PTAC5 Protein disulfide isomerase pTAC5, chloroplastic, Arabidopsis thaliana [A1A6M1]

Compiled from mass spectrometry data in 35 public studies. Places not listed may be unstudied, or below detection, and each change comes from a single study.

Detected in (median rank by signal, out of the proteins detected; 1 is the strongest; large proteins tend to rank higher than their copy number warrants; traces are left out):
leaf | no. 1200 of 2800 (7 studies, 820 to 1400)
seedling | no. 2000 of 5000 (12 studies, middle half 1400 to 2900)
rosette | no. 2100 of 4600 (2 studies, 1900 to 2300)
whole plant | no. 2200 of 4600 (4 studies, 1800 to 2700)
shoot | no. 2400 of 4400 (5 studies, 1800 to 3300)

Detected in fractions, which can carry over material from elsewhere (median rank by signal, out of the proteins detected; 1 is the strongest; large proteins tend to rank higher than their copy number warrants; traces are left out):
leaf, membranes | no. 320 of 2600 (1 study)
shoot, thylakoids | no. 480 of 2600 (1 study)
leaf, thylakoid membranes | no. 550 of 2000 (1 study)

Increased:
seeds of Arabidopsis thaliana accession Col-0; imbibed (48 h) vs after-ripened seeds, monosomal fraction: 4.7× (n=3)
whole seedlings of Arabidopsis thaliana Col-0 grown 3 days in the dark; 24 h white light vs 0 h (etiolated): 2.3× (n=3)
whole seedlings of Arabidopsis thaliana Col-0 grown 3 days in the dark; 48 h white light vs 0 h (etiolated): 3.3× (n=3)
whole seedlings of Arabidopsis thaliana Col-0 grown 3 days in the dark; 72 h white light vs 0 h (etiolated): 3.5× (n=3)
whole seedlings of Arabidopsis thaliana Col-0 grown 3 days in the dark; 96 h white light vs 0 h (etiolated): 3.4× (n=3)
Arabidopsis thaliana cell suspension cultures; light-grown vs dark-grown: 2.4× (n=4)

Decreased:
rosette leaves of hydroponically grown Arabidopsis thaliana Col-0 plants; iron deficiency vs control: 1.7× (n=4)
rosette leaves of hydroponically grown Arabidopsis thaliana Col-0 plants; simultaneous copper and iron deficiency vs control: 2.1× (n=4)
seedlings of Arabidopsis thaliana Col-0; gun1-101 clpc1 double mutant (20 days) vs wild type (11 days): 1.5× (n=3)
seedlings of Arabidopsis thaliana Col-0; 150 mM NaCl for 2 days vs untreated, in Col-0: 3.2× (n=3)
shoots of 14-day-old Arabidopsis thaliana seedlings grown on MS Gelzan plates; proUBQ10::sfGFP-MfnG (OMY-producing) vs wild type: 2.7× (n=3)
Arabidopsis thaliana plants; carbon starvation vs control with carbon, in atg5 knockout: 2.7× (n=4)
Arabidopsis thaliana plants; carbon starvation vs control with carbon, in atg7 knockout: 1.7× (n=4)
Arabidopsis thaliana plants; nitrogen starvation vs control with nitrogen, in atg8 nine-gene mutant: 2.5× (n=4)

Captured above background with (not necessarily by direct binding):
anti-GFP pull-downs from 14-day-old Arabidopsis thaliana seedlings; NFU1-GFP pull-down vs GFP alone: quantified only in NFU1-GFP (n=4)